**EFM5, Protein-lysine N-methyltransferase EFM5, Saccharomyces cerevisiae**

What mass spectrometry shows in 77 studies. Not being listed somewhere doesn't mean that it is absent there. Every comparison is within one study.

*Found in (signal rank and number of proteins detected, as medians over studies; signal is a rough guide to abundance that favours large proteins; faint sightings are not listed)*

* cultured cells: rank 960 of 3200 (70 studies, middle half 730 to 1200)
* meiotic cells: rank 1200 of 2600 (1 study)
* colonies: rank 1500 of 2500 (1 study)

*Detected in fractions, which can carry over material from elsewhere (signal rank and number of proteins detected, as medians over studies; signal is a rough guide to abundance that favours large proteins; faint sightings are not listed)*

* cultured cells, nucleus: rank 440 of 3300 (1 study)
* cultured cells, cytosol: rank 440 of 2600 (1 study)
* cultured cells, soluble fraction: rank 460 of 2700 (2 studies, 380 to 540)

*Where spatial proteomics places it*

* cytosol: yeast cells

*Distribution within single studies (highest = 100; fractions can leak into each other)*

* fractions of cultured cells: whole 100, carbonate-washed membranes 20, crude membranes 16, ER membranes, Rtn1 immunoisolation 12
* fractions of cultured cells: 30 kDa filter retentate 100, 50 kDa filter retentate 92, 100 kDa filter retentate 35
* fractions of cultured cells: cytosol 100, 3,000 g pellet 24, 12,000 g pellet 21, 6,000 g pellet 19, down to 78,000 g pellet 4

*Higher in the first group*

* Zeocin vs untreated, in wild-type cells — chromatin fraction of alpha-factor G1-arrested Saccharomyces cerevisiae cells — 1.3-fold (n=3)
* glycerol-evolved clones vs parental strain, grown in the glycerol evolution medium — diploid wine yeast Saccharomyces cerevisiae cultures grown in the glycerol evolution medium (glycerol, phenylalanine, threonine) — 1.9-fold (n=3)
* 42 °C for 60 min vs 25 °C, wild type — Saccharomyces cerevisiae cells — 2.8-fold (n=3)
* 37 °C for 60 min vs 25 °C, Hsf1-depleted Msn2/4-deleted cells — Saccharomyces cerevisiae cells — 2.2-fold (n=3)
* Hsf1 depletion with Msn2/Msn4 deletion vs wild type, at 37 °C for 60 min — Saccharomyces cerevisiae cells — 6.8-fold (n=3)
* 42 °C for 30 min vs 25 °C, control strain — Saccharomyces cerevisiae anchor-away strain cells — 1.7-fold (n=3); this study has 2 more such comparisons
* 37 °C vs 23 °C in wild type — mitochondria isolated from Saccharomyces cerevisiae YPH499 cells — 1.6-fold (n=4)

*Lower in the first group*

* tunicamycin (4 h) vs untreated — wild-type Saccharomyces cerevisiae cells grown in SCD medium — 1.6-fold (n=4)
* 46 °C for 10 min vs 25 °C — soluble fraction of Saccharomyces cerevisiae cultures — 4.6-fold (n=3)
* 46 °C for 30 min vs 25 °C — soluble fraction of Saccharomyces cerevisiae cultures — 30-fold (n=3)
* 37 °C for 60 min vs 25 °C, wild type — Saccharomyces cerevisiae cells — 3.3-fold (n=3)
* Hsf1 depletion with Msn2/Msn4 deletion vs wild type, at 42 °C for 60 min — Saccharomyces cerevisiae cells — 2.3-fold (n=3)
* ethanol vs glucose as carbon source, wild type — Saccharomyces cerevisiae cells — 1.9-fold (n=4)

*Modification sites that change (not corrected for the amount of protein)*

* T43 phosphorylation (P53200): starvation vs exponential growth — Saccharomyces cerevisiae BY4741 cells — 9.6-fold higher (n=2)